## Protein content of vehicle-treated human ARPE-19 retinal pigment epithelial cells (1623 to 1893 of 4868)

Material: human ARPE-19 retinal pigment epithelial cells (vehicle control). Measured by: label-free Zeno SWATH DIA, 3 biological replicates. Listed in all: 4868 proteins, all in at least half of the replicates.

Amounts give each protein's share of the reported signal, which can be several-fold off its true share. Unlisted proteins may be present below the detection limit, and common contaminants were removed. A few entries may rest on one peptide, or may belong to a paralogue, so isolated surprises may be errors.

| rank | symbol | abundance (ppm) |
| --- | --- | --- |
| 1623 | PSMB8 | 71 |
| 1624 | HCFC1 | 71 |
| 1625 | TAX1BP3 | 71 |
| 1626 | FLII | 71 |
| 1627 | PPP1R18 | 71 |
| 1628 | DRG1 | 71 |
| 1629 | UFM1 | 71 |
| 1630 | RRAS | 70 |
| 1631 | BCL2L2 | 70 |
| 1632 | CSNK2A1 | 70 |
| 1633 | POFUT2 | 70 |
| 1634 | NTPCR | 70 |
| 1635 | GLIPR2 | 70 |
| 1636 | DNPH1 | 70 |
| 1637 | LARP1 | 70 |
| 1638 | METAP1 | 70 |
| 1639 | PPIL1 | 70 |
| 1640 | SKIC8 | 70 |
| 1641 | TOP2A | 70 |
| 1642 | DNAJC3 | 70 |
| 1643 | IDE | 70 |
| 1644 | PDCD4 | 70 |
| 1645 | CYTH2 | 70 |
| 1646 | GPRC5A | 70 |
| 1647 | TUBG1 | 70 |
| 1648 | NF2 | 69 |
| 1649 | CBR3 | 69 |
| 1650 | TIAL1 | 69 |
| 1651 | ADSL | 69 |
| 1652 | HRAS | 69 |
| 1653 | CHCHD3 | 69 |
| 1654 | FLOT2 | 69 |
| 1655 | GNL1 | 69 |
| 1656 | XPNPEP1 | 69 |
| 1657 | EI24 | 69 |
| 1658 | EPPK1 | 69 |
| 1659 | CKAP5 | 69 |
| 1660 | OAS3 | 69 |
| 1661 | EXOSC10 | 69 |
| 1662 | SPPL2A | 68 |
| 1663 | AKAP12 | 68 |
| 1664 | CPOX | 68 |
| 1665 | GNPDA1 | 68 |
| 1666 | ANKHD1 | 68 |
| 1667 | RDH11 | 68 |
| 1668 | RANBP3 | 68 |
| 1669 | HUWE1 | 68 |
| 1670 | UFL1 | 68 |
| 1671 | NIT2 | 68 |
| 1672 | THUMPD1 | 68 |
| 1673 | TRA2A | 68 |
| 1674 | OGA | 68 |
| 1675 | CUL4B | 68 |
| 1676 | TNS2 | 68 |
| 1677 | SUMF2 | 68 |
| 1678 | RELA | 68 |
| 1679 | LSM7 | 68 |
| 1680 | PURA | 67 |
| 1681 | ATP5MJ | 67 |
| 1682 | EXOC3 | 67 |
| 1683 | SEC23IP | 67 |
| 1684 | FKBP11 | 67 |
| 1685 | NAT10 | 67 |
| 1686 | LSM3 | 67 |
| 1687 | SNTB2 | 67 |
| 1688 | COL11A1 | 67 |
| 1689 | OPTN | 67 |
| 1690 | DDX21 | 67 |
| 1691 | UBQLN1 | 67 |
| 1692 | SNX9 | 67 |
| 1693 | BAG3 | 67 |
| 1694 | PRPF40A | 67 |
| 1695 | PFKM | 67 |
| 1696 | RPL36A | 67 |
| 1697 | SRPRB | 67 |
| 1698 | SPTBN2 | 67 |
| 1699 | MBNL3 | 67 |
| 1700 | PPT1 | 67 |
| 1701 | ASAH1 | 66 |
| 1702 | SNRPC | 66 |
| 1703 | SF3A2 | 66 |
| 1704 | STIM1 | 66 |
| 1705 | CHMP3 | 66 |
| 1706 | COPS5 | 66 |
| 1707 | SMC2 | 66 |
| 1708 | EIF1 | 66 |
| 1709 | CLPP | 66 |
| 1710 | DPYSL3 | 66 |
| 1711 | SMARCA5 | 66 |
| 1712 | MAN1B1 | 65 |
| 1713 | GPD2 | 65 |
| 1714 | ADI1 | 65 |
| 1715 | EPB41L1 | 65 |
| 1716 | FTSJ3 | 65 |
| 1717 | STX12 | 65 |
| 1718 | VPS29 | 65 |
| 1719 | PVR | 65 |
| 1720 | CTBP1 | 65 |
| 1721 | MYG1 | 65 |
| 1722 | OGDH | 65 |
| 1723 | TOP2B | 65 |
| 1724 | HEBP2 | 65 |
| 1725 | MRTO4 | 65 |
| 1726 | ATP2B3 | 65 |
| 1727 | ATAD3B | 65 |
| 1728 | RABGAP1 | 65 |
| 1729 | NDUFA5 | 65 |
| 1730 | REEP5 | 64 |
| 1731 | STAU1 | 64 |
| 1732 | TXNDC9 | 64 |
| 1733 | SEC62 | 64 |
| 1734 | FNDC3B | 64 |
| 1735 | FAM98B | 64 |
| 1736 | PACSIN2 | 64 |
| 1737 | RAB18 | 64 |
| 1738 | SRP68 | 64 |
| 1739 | SUPT16H | 64 |
| 1740 | AP3D1 | 64 |
| 1741 | GGCT | 64 |
| 1742 | TMED7 | 64 |
| 1743 | MTMR1 | 64 |
| 1744 | PPP5C | 64 |
| 1745 | SERPINB1 | 64 |
| 1746 | KIF2A | 64 |
| 1747 | GRB2 | 64 |
| 1748 | SNX5 | 63 |
| 1749 | RRM2B | 63 |
| 1750 | EXOC4 | 63 |
| 1751 | ADRM1 | 63 |
| 1752 | GNA13 | 63 |
| 1753 | POLE | 63 |
| 1754 | MTCH1 | 63 |
| 1755 | MIX23 | 63 |
| 1756 | USP34 | 63 |
| 1757 | NUDCD2 | 63 |
| 1758 | CDC5L | 63 |
| 1759 | NDRG3 | 63 |
| 1760 | CPD | 62 |
| 1761 | CPSF7 | 62 |
| 1762 | NDUFA2 | 62 |
| 1763 | UCHL3 | 62 |
| 1764 | LIMCH1 | 62 |
| 1765 | DDX42 | 62 |
| 1766 | LIN7C | 62 |
| 1767 | SRRM2 | 62 |
| 1768 | PRP4K | 62 |
| 1769 | NDUFS7 | 62 |
| 1770 | DDB2 | 62 |
| 1771 | SKIC2 | 62 |
| 1772 | SNRNP40 | 62 |
| 1773 | BTF3 | 62 |
| 1774 | DRG2 | 62 |
| 1775 | CSK | 62 |
| 1776 | MTA2 | 62 |
| 1777 | FAM50B | 62 |
| 1778 | ACOT1 | 61 |
| 1779 | RAB23 | 61 |
| 1780 | ARFIP1 | 61 |
| 1781 | AP3S1 | 61 |
| 1782 | COPS4 | 61 |
| 1783 | MSRA | 61 |
| 1784 | CDK1 | 61 |
| 1785 | USP10 | 61 |
| 1786 | LUC7L2 | 61 |
| 1787 | NRAS | 61 |
| 1788 | YAP1 | 61 |
| 1789 | GNL3 | 61 |
| 1790 | PPP3CB | 61 |
| 1791 | ARL2 | 61 |
| 1792 | PRPF31 | 61 |
| 1793 | TIMM13 | 61 |
| 1794 | AIFM1 | 61 |
| 1795 | STOML2 | 61 |
| 1796 | CNOT3 | 60 |
| 1797 | PFAS | 60 |
| 1798 | IARS2 | 60 |
| 1799 | DPM1 | 60 |
| 1800 | PCID2 | 60 |
| 1801 | ZFP36L2 | 60 |
| 1802 | AP3M1 | 60 |
| 1803 | SMU1 | 60 |
| 1804 | AKR1C3 | 60 |
| 1805 | YIPF4 | 60 |
| 1806 | DFFA | 60 |
| 1807 | PPCS | 60 |
| 1808 | UBA3 | 60 |
| 1809 | MCM2 | 60 |
| 1810 | VPS28 | 60 |
| 1811 | DERL1 | 60 |
| 1812 | CUL1 | 60 |
| 1813 | NDUFV1 | 60 |
| 1814 | OXCT1 | 60 |
| 1815 | MCRIP1 | 60 |
| 1816 | STK24 | 60 |
| 1817 | LAMTOR2 | 60 |
| 1818 | HMOX2 | 60 |
| 1819 | UBE2D4 | 60 |
| 1820 | IKBKB | 60 |
| 1821 | DNAJC9 | 60 |
| 1822 | G3BP2 | 59 |
| 1823 | TRAM1 | 59 |
| 1824 | MAP1LC3B | 59 |
| 1825 | NDUFS2 | 59 |
| 1826 | TMED5 | 59 |
| 1827 | SPART | 59 |
| 1828 | TPD52L1 | 59 |
| 1829 | SP100 | 59 |
| 1830 | MTDH | 59 |
| 1831 | ZNF185 | 59 |
| 1832 | ACAA1 | 59 |
| 1833 | NUP54 | 59 |
| 1834 | MCM6 | 59 |
| 1835 | SLC16A1 | 59 |
| 1836 | CTNNBL1 | 59 |
| 1837 | ACACA | 59 |
| 1838 | C1orf198 | 59 |
| 1839 | DNAJB4 | 59 |
| 1840 | EIF4G3 | 58 |
| 1841 | PCBP4 | 58 |
| 1842 | RPL26 | 58 |
| 1843 | EMP3 | 58 |
| 1844 | DUT | 58 |
| 1845 | FIP1L1 | 58 |
| 1846 | IPO4 | 58 |
| 1847 | ACSL3 | 58 |
| 1848 | CPQ | 58 |
| 1849 | COX6B1 | 58 |
| 1850 | XPOT | 58 |
| 1851 | FAM50A | 58 |
| 1852 | ME2 | 58 |
| 1853 | NDUFB10 | 58 |
| 1854 | GSPT2 | 58 |
| 1855 | GM2A | 58 |
| 1856 | SRSF5 | 58 |
| 1857 | ANKFY1 | 58 |
| 1858 | PELO | 58 |
| 1859 | POLR2A | 58 |
| 1860 | CFAP20 | 58 |
| 1861 | ERC1 | 58 |
| 1862 | FTO | 58 |
| 1863 | PRMT3 | 58 |
| 1864 | PPP2R2C | 58 |
| 1865 | SEPHS1 | 58 |
| 1866 | DPP9 | 57 |
| 1867 | STK26 | 57 |
| 1868 | NDUFS3 | 57 |
| 1869 | AP1S2 | 57 |
| 1870 | CTPS1 | 57 |
| 1871 | TMEM30A | 57 |
| 1872 | SHTN1 | 57 |
| 1873 | GNAQ | 57 |
| 1874 | SH3GLB1 | 57 |
| 1875 | KANK2 | 57 |
| 1876 | LNPK | 57 |
| 1877 | NCBP1 | 57 |
| 1878 | MTREX | 57 |
| 1879 | LNPEP | 57 |
| 1880 | AQR | 57 |
| 1881 | RAD50 | 57 |
| 1882 | LONP1 | 57 |
| 1883 | NCDN | 57 |
| 1884 | PEA15 | 57 |
| 1885 | SDF4 | 57 |
| 1886 | MAGT1 | 57 |
| 1887 | PDE12 | 57 |
| 1888 | LMAN2L | 57 |
| 1889 | CAB39 | 56 |
| 1890 | COX7C | 56 |
| 1891 | ABR | 56 |
| 1892 | TTLL12 | 56 |
| 1893 | PRKAG2 | 56 |